== Protein changes after ST8Sia2 knockdown in Trypanosoma cruzi-infected human SH-SY5Y neuroblastoma cells ==

ST8Sia2 is a polysialyltransferase that builds polysialic acid chains on a small set of glycoproteins such as NCAM1, and T. cruzi infection lowers its expression. SH-SY5Y neuroblastoma cells were transfected with siRNA against ST8SIA2 before and again after infection with T. cruzi trypomastigotes (Y strain) and compared with infected cells given the transfection reagent without siRNA. Knocking down ST8Sia2 was reported to raise parasite load and oxidative stress in these cells.

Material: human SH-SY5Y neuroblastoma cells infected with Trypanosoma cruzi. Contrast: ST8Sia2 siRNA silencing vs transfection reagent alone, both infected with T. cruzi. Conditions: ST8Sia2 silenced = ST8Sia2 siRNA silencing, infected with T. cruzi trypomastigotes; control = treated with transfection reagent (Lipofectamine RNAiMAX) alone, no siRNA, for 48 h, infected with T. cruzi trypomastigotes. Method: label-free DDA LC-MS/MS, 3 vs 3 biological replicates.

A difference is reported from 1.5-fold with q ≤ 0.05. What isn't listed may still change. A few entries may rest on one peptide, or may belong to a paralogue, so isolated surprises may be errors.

Of 802 proteins tested, 36 were higher and 100 lower in “ST8Sia2 silenced” than in “control”.

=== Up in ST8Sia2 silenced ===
symbol	protein	fold
PCBD1	Pterin-4-alpha-carbinolamine dehydratase	3.4×
S100A6	Protein S100-A6	3.1×
CLTA	Clathrin light chain A	2.5×
SRSF2	Serine/arginine-rich splicing factor 2	2.3×
ICAM1	Intercellular adhesion molecule 1	2.2×
RNPS1	RNA-binding protein with serine-rich domain 1	2.1×
RPL38	Large ribosomal subunit protein eL38	2×
SRM	Spermidine synthase	2×
H2AC4	Histone H2A type 1-B/E	2×
AK2	Adenylate kinase 2, mitochondrial	2×
SQSTM1	Sequestosome-1	1.9×
RPS20	Small ribosomal subunit protein uS10	1.9×
CFL2	Cofilin-2	1.9×
ARPC5L	Actin-related protein 2/3 complex subunit 5-like protein	1.9×
MT1G	Metallothionein-1G	1.9×
ACP1	Low molecular weight phosphotyrosine protein phosphatase	1.8×
CTPS1	CTP synthase 1	1.7×
HSDL2	Hydroxysteroid dehydrogenase-like protein 2	1.7×
RPS12	Small ribosomal subunit protein eS12	1.7×
SRSF3	Serine/arginine-rich splicing factor 3	1.7×
RPL8	Large ribosomal subunit protein uL2	1.7×
KPNA2	Importin subunit alpha-1	1.6×
MTHFD2	Bifunctional methylenetetrahydrofolate dehydrogenase/cyclohydrolase, mitochondrial	1.6×
TFRC	Transferrin receptor protein 1	1.6×
RPS15A	Small ribosomal subunit protein uS8	1.6×
AP2A1	AP-2 complex subunit alpha-1	1.6×
RPL32	Large ribosomal subunit protein eL32	1.6×
TXNRD1	Thioredoxin reductase 1, cytoplasmic	1.6×
TPD52	Tumor protein D52	1.6×
RPS19	Small ribosomal subunit protein eS19	1.6×
EEF1A1	Elongation factor 1-alpha 1	1.5×
NANS	N-acetylneuraminate-9-phosphate synthase	1.5×
NSFL1C	NSFL1 cofactor p47	1.5×
GCN1	Stalled ribosome sensor GCN1	1.5×
BLVRA	Biliverdin reductase A	1.5×
CNDP2	Cytosolic non-specific dipeptidase	1.5×

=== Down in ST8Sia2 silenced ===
symbol	protein	fold
COPB2	Coatomer subunit beta'	3.2×
DARS1	Aspartate--tRNA ligase, cytoplasmic	3×
EIF3L	Eukaryotic translation initiation factor 3 subunit L	3×
H1-3	Histone H1.3	3×
PAK2	Serine/threonine-protein kinase PAK 2	2.9×
LSM5	U6 snRNA-associated Sm-like protein LSm5	2.8×
H1-2	Histone H1.2	2.6×
MACROH2A1	Core histone macro-H2A.1	2.6×
RPL9	Large ribosomal subunit protein uL6	2.5×
EWSR1	RNA-binding protein EWS	2.5×
EIF3A	Eukaryotic translation initiation factor 3 subunit A	2.4×
ALDOC	Fructose-bisphosphate aldolase C	2.4×
PYGL	Glycogen phosphorylase, liver form	2.4×
TAF15	TATA-binding protein-associated factor 2N	2.4×
KIF5B	Kinesin-1 heavy chain	2.3×
USP9X	Ubiquitin carboxyl-terminal hydrolase 9X	2.3×
EGFR	Epidermal growth factor receptor	2.2×
ACAT2	Acetyl-CoA acetyltransferase, cytosolic	2.2×
ACTN1	Alpha-actinin-1	2.2×
ALYREF	THO complex subunit 4	2.1×
LAP3	Cytosol aminopeptidase	2.1×
RPL19	Large ribosomal subunit protein eL19	2.1×
MYH10	Myosin-10	2×
RAB2A	Ras-related protein Rab-2A	2×
CSE1L	Exportin-2	2×
RPL18A	Large ribosomal subunit protein eL20	2×
SEPTIN9	Septin-9	2×
CD109	CD109 antigen	2×
SFN	14-3-3 protein sigma	2×
TOMM22	Mitochondrial import receptor subunit TOM22 homolog	2×
HYOU1	Hypoxia up-regulated protein 1	2×
FH	Fumarate hydratase, mitochondrial	2×
SF3B5	Splicing factor 3B subunit 5	1.9×
RECQL	ATP-dependent DNA helicase Q1	1.9×
PRKDC	DNA-dependent protein kinase catalytic subunit	1.9×
EPRS1	Bifunctional glutamate/proline--tRNA ligase	1.9×
TARDBP	TAR DNA-binding protein 43	1.9×
GNPNAT1	Glucosamine 6-phosphate N-acetyltransferase	1.9×
ETFA	Electron transfer flavoprotein subunit alpha, mitochondrial	1.9×
NACA	Nascent polypeptide-associated complex subunit alpha, muscle-specific form	1.9×
SLC7A5	Large neutral amino acids transporter small subunit 1	1.9×
RANBP2	E3 SUMO-protein ligase RanBP2	1.8×
GNAI2	Guanine nucleotide-binding protein G(i) subunit alpha-2	1.8×
DOCK7	Dedicator of cytokinesis protein 7	1.8×
PAFAH1B1	Platelet-activating factor acetylhydrolase IB subunit beta	1.8×
RBM4	RNA-binding protein 4	1.8×
RBBP4	Histone-binding protein RBBP4	1.8×
IGFBP7	Insulin-like growth factor-binding protein 7	1.8×
WARS1	Tryptophan--tRNA ligase, cytoplasmic	1.7×
HUWE1	E3 ubiquitin-protein ligase HUWE1	1.7×
PSMB1	Proteasome subunit beta type-1	1.7×
SEPTIN7	Septin-7	1.7×
TOP2A	DNA topoisomerase 2-alpha	1.7×
CNPY2	Protein canopy homolog 2	1.7×
ELOC	Elongin-C	1.7×
ARHGDIA	Rho GDP-dissociation inhibitor 1	1.7×
HLA-A	HLA class I histocompatibility antigen, A alpha chain	1.7×
EIF2S3	Eukaryotic translation initiation factor 2 subunit 3	1.7×
MAPRE1	Microtubule-associated protein RP/EB family member 1	1.7×
VPS35	Vacuolar protein sorting-associated protein 35	1.7×
SLC25A3	Solute carrier family 25 member 3	1.6×
HAT1	Histone acetyltransferase type B catalytic subunit	1.6×
HNRNPUL1	Heterogeneous nuclear ribonucleoprotein U-like protein 1	1.6×
RPRD1B	Regulation of nuclear pre-mRNA domain-containing protein 1B	1.6×
NIPSNAP2	Protein NipSnap homolog 2	1.6×
RARS1	Arginine--tRNA ligase, cytoplasmic	1.6×
SEC24C	Protein transport protein Sec24C	1.6×
DPP3	Dipeptidyl peptidase 3	1.6×
RAB6A	Ras-related protein Rab-6A	1.6×
YWHAG	14-3-3 protein gamma	1.6×
ALDH18A1	Delta-1-pyrroline-5-carboxylate synthase	1.6×
DDX5	Probable ATP-dependent RNA helicase DDX5	1.5×
RPL29	Large ribosomal subunit protein eL29	1.5×
ATP6V1A	V-type proton ATPase catalytic subunit A	1.5×
GOT1	Aspartate aminotransferase, cytoplasmic	1.5×
COPS8	COP9 signalosome complex subunit 8	1.5×
H1-4	Histone H1.4	1.5×
PDLIM1	PDZ and LIM domain protein 1	1.5×
NUP93	Nuclear pore complex protein Nup93	1.5×
JPT1	Jupiter microtubule associated homolog 1	1.5×
EIF6	Eukaryotic translation initiation factor 6	1.5×

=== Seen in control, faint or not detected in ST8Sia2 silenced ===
gene_name	protein	replicates_detected
TBCB	Tubulin-folding cofactor B	3/3
NCKAP1	Nck-associated protein 1	3/3
BID	BH3-interacting domain death agonist	3/3
LTA4H	Leukotriene A-4 hydrolase	3/3
LSM2	U6 snRNA-associated Sm-like protein LSm2	3/3
SMC3	Structural maintenance of chromosomes protein 3	3/3
VTA1	Vacuolar protein sorting-associated protein VTA1 homolog	3/3
TOMM34	Mitochondrial import receptor subunit TOM34	3/3
PITRM1	Presequence protease, mitochondrial	3/3
OGA	Protein O-GlcNAcase	3/3
M6PR	Cation-dependent mannose-6-phosphate receptor	3/3
LARP1	La-related protein 1	3/3
SEC13	Protein SEC13 homolog	3/3
TSFM	Elongation factor Ts, mitochondrial	3/3
SARS1	Serine--tRNA ligase, cytoplasmic	3/3
MSH2	DNA mismatch repair protein Msh2	3/3
MYADM	Myeloid-associated differentiation marker	3/3
SNRPD1	Small nuclear ribonucleoprotein Sm D1	3/3
SNX9	Sorting nexin-9	3/3

Among proteins higher after knockdown are stress- and redox-responsive ones such as SQSTM1, metallothionein MT1G, thioredoxin reductase TXNRD1 and ICAM1, while the kinase PAK2, linker histones H1.2 and H1.3 and translation initiation factors EIF3A and EIF3L are lower. Because the control received no siRNA at all, nonspecific effects of introducing siRNA cannot be separated from loss of ST8Sia2. Heavier infection in the knocked-down cells may also account for part of the differences.